Hycc2 Hyccin 2, Mus musculus

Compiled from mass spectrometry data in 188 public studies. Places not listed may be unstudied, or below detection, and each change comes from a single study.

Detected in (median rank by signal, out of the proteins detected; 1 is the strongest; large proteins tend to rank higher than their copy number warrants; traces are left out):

* subcutaneous adipose tissue	rank 1600 of 8700 (1 study)
* thalamus	rank 1600 of 8800 (1 study)
* visceral adipose tissue	rank 1800 of 8700 (1 study)
* prefrontal cortex	rank 1500 of 5600 (4 studies, 1300 to 2300)
* midbrain	rank 1500 of 5100 (1 study)
* brain	rank 1600 of 5300 (37 studies, middle half 1400 to 1900)
* ventral tegmental area	rank 1200 of 3200 (1 study)
* kidney tubules	rank 1700 of 6100 (2 studies, 1600 to 1800)
* nucleus accumbens	rank 1600 of 5400 (1 study)
* striatum	rank 1800 of 5700 (7 studies, 1200 to 2600)
* dentate gyrus	rank 1500 of 3800 (2 studies, 1200 to 1800)
* cerebral cortex	rank 1700 of 4800 (14 studies, middle half 1300 to 2100)
* cerebellum	rank 1800 of 5500 (9 studies, middle half 1500 to 2100)
* hypothalamus	rank 2000 of 6300 (5 studies, 1600 to 2300)
* frontal cortex	rank 1900 of 5400 (2 studies, 1400 to 2300)
* hippocampus	rank 1700 of 4400 (35 studies, middle half 1500 to 1900)
* cortex	rank 1700 of 4200 (3 studies, 1600 to 2200)
* glomerulus	rank 2100 of 6100 (3 studies, 1700 to 2900)
* corpus callosum	rank 1900 of 5100 (2 studies, 1400 to 2400)
* hippocampal graft (Homo sapiens with Mus musculus)	rank 2400 of 7600 (1 study)
* Purkinje cells	rank 1700 of 2600 (1 study)
* olfactory bulb	rank 2800 of 5200 (2 studies, 2400 to 3200)
* retina	rank 2700 of 4800 (7 studies, 2000 to 4100)
* forebrain	rank 3400 of 7600 (1 study)
* intestine	rank 2600 of 4500 (1 study)
* glomeruli	rank 3900 of 9700 (1 study)
* spinal cord	rank 2300 of 3500 (3 studies, 1900 to 2500)
* liver	rank 3300 of 6400 (15 studies, middle half 2900 to 4300)
* brown adipose tissue	rank 3300 of 6000 (4 studies, 2200 to 4100)
* kidney	rank 3600 of 6600 (10 studies, middle half 2900 to 3900)
* kidney glomerulus	rank 4200 of 8800 (1 study)
* cultured hippocampal neurons	rank 3000 of 4400 (1 study)
* mini-oocytes	rank 3600 of 6000 (1 study)
* neural retina	rank 3700 of 6200 (2 studies, 2800 to 4500)
* primary neurons	rank 4400 of 9200 (1 study)
* gonadal white adipocytes	rank 4200 of 7600 (1 study)
* small intestine epithelium	rank 3400 of 4900 (1 study)
* gonadal adipose tissue	rank 3900 of 6400 (1 study)
* hippocampal neurons	rank 4200 of 7300 (2 studies, 4100 to 4300)
* IMG microglial cells	rank 4600 of 8100 (1 study)
* adipose tissue	rank 4100 of 6500 (1 study)
* subcutaneous white adipose tissue	rank 4300 of 7100 (2 studies, 4100 to 4500)
* lung	rank 4600 of 7900 (4 studies, 2600 to 6200)
* pancreas	rank 4800 of 7900 (1 study)
* pancreatic islets	rank 5000 of 8500 (2 studies, 4400 to 5600)
* colon epithelial cells	rank 4600 of 6800 (1 study)

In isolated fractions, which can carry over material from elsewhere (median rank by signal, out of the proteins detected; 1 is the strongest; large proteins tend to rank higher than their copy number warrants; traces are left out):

* cerebral cortex, synaptic fraction	rank 390 of 1700 (1 study)
* brain, synaptic vesicles	rank 760 of 3100 (1 study)
* hippocampus, P2 membrane fraction	rank 790 of 2900 (1 study)
* striatum synaptosomes, synaptosomes	rank 750 of 2500 (1 study)
* cerebral cortex, synaptosomes	rank 1200 of 6400 (2 studies, 1100 to 1300)
* hippocampus, synaptosomes	rank 1100 of 5000 (3 studies, 910 to 1400)
* prefrontal cortex, synaptic membranes	rank 900 of 3100 (1 study)
* brain, synaptoneurosomes	rank 1100 of 4300 (1 study)
* cerebral cortex, synaptoneurosomes	rank 1600 of 8600 (1 study)
* brain, membranes	rank 1200 of 4600 (1 study)
* striatum, synaptosomes	rank 1900 of 7800 (1 study)

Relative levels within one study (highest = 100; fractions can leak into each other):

* brain 100, kidney 48, liver 30
* brain 100, kidney 44, liver 33
* brain 100, gonadal adipose tissue 26, kidney 26, spleen 25, down to large intestine 12

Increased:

* brain of C57BL/6J mice | 4 weeks vs 1 week of age | 6.1x (n=9)
* kidney of C57BL/6J mice | 4 weeks vs 1 week of age | 1.7x (n=10)
* liver of male C57BL/6 mice | NPLC0393 vs no NPLC0393, both with CCl4 | 1.3x (n=3)
* oocyte-like cells (mini-oocytes) induced in culture from mouse embryonic stem cells vs fully grown oocytes collected from ovaries of mice | 4F mini-oocytes (day 21) vs in vivo fully grown oocytes | 2.3x (n=3)
* oocyte-like cells (mini-oocytes) induced in culture from mouse embryonic stem cells vs fully grown oocytes collected from ovaries of mice | 8F mini-oocytes (day 21) vs in vivo fully grown oocytes | 2.4x (n=3)
* subcutaneous white adipose tissue of adult male C57BL/6 mice | high-fat diet vs control diet | 2.2x (n=6)

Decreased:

* FACS-sorted blood progenitor cells from mice | GATA-2 -77 enhancer mutant vs wild type | 1.8x (n=3)
* membrane fraction of bone marrow cells from INR leukemic mice co-cultured with bone marrow endothelial cells | Compound 27 Elovl1 inhibitor (7 days) vs vehicle | 1.7x (n=3)
* medium conditioned for 24 h by gonadal white adipose tissue adipocytes from high-fat-diet-fed mice | medium from Atg7 knockout adipocytes vs medium from wild type adipocytes, both on high-fat diet | 3.2x (n=4)
* liver of male C57BL/6 mice | CCl4 vs olive oil control | 1.6x (n=3)
* livers of adult female mice after 24 h fasting | hepatocyte Tsc1 knockout with RagA GTP vs wild type | 1.3x (n=4)
* lung of adult C57BL/6J mice | bleomycin (21 days) vs PBS, in wild type | 1.5x (n=3)
* sorted male germ cells from mouse testis | zygotene vs leptotene spermatocytes | 3.6x (n=3)

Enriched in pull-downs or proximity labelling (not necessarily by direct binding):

* streptavidin pull-downs of biotinylated proteins from mouse cortical neurons | PSD95 turboID vs no turboID | 2.1x (n=2)
* streptavidin pull-downs from somatosensory cortex of Tlx3-Cre mice (layer 5 IT neurons) | PSD-targeted TurboID vs no TurboID | 2.1x (n=2)

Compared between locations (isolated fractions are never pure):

* Mus musculus | isolated brain endothelial cells vs full brain tissue | 16x lower (n=4)
* Mus musculus | kidney vs brain | 2.1x lower (n=2)
* Mus musculus | kidney vs brain | 2.3x lower (n=2)
* Mus musculus nuclear extract | kidney vs liver, ZT10 | 2.3x higher (n=3)
* Mus musculus | liver vs brain | 3.3x lower (n=2)
* Mus musculus | liver vs brain | 3x lower (n=2)

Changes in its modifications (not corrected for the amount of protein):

* S294 phosphorylation (Q8C729): hippocampus of adult male C57BL/6N mice | pilocarpine-induced status epilepticus vs mock treatment, both 4 h after, diazepam given to both | 1.6x higher (n=4)
* S398 phosphorylation (Q8C729): hippocampus of adult male C57BL/6N mice | pilocarpine-induced status epilepticus vs mock treatment, both 4 h after, diazepam given to both | 1.5x lower (n=4)
* S430 phosphorylation (Q8C729): mouse 3T3-L1 adipocytes differentiated in culture | dexamethasone vs untreated, both insulin-stimulated | 2.5x higher (n=4)
* S430 phosphorylation (Q8C729): mouse 3T3-L1 adipocytes differentiated in culture | dexamethasone vs untreated, both unstimulated | 2.6x higher (n=4)
* S430 phosphorylation (Q8C729): cultured hippocampal neurons from mouse embryos (DIV21) | high KCl (56 mM, 5 min) vs low KCl (5.6 mM, 5 min) | 1.3x higher (n=4)
* S442 phosphorylation (Q8C729): mouse 3T3-L1 adipocytes differentiated in culture | dexamethasone vs untreated, both insulin-stimulated | 2.6x higher (n=4)
* S442 phosphorylation (Q8C729): mouse 3T3-L1 adipocytes differentiated in culture | dexamethasone vs untreated, both unstimulated | 2.6x higher (n=4)
* S442 phosphorylation (Q8C729): mouse embryonic stem cells grown in SILAC medium | etoposide (0.5 µM, 4 h) vs untreated | 1.5x higher (n=2)
* S491 phosphorylation (Q8C729): mouse 3T3-L1 adipocytes differentiated in culture | dexamethasone vs untreated, both insulin-stimulated | 2.1x higher (n=4)
* S508 phosphorylation (Q8C729): mouse 3T3-L1 adipocytes differentiated in culture | insulin (100 nM, 10 min) vs no insulin, in control cells | quantified only in control insulin (n=6)
* S508 phosphorylation (Q8C729): mouse 3T3-L1 adipocytes differentiated in culture | insulin (100 nM, 10 min) vs no insulin, in MPQ-treated cells | quantified only in MPQ insulin (n=4)
* S508 phosphorylation (Q8C729): cultured hippocampal neurons from mouse embryos (DIV21) | high KCl (56 mM, 5 min) vs low KCl (5.6 mM, 5 min) | 1.6x lower (n=4)
* T306 phosphorylation (Q8C729): mouse 3T3-L1 adipocytes differentiated in culture | TNF vs untreated, both insulin-stimulated | 2.6x lower (n=4)
* T306 phosphorylation (Q8C729): mouse 3T3-L1 adipocytes differentiated in culture | TNF vs untreated, both unstimulated | 3.4x lower (n=4)
* T306 phosphorylation (Q8C729): cultured hippocampal neurons from mouse embryos (DIV21) | high KCl (56 mM, 5 min) vs low KCl (5.6 mM, 5 min) | 2.5x lower (n=4)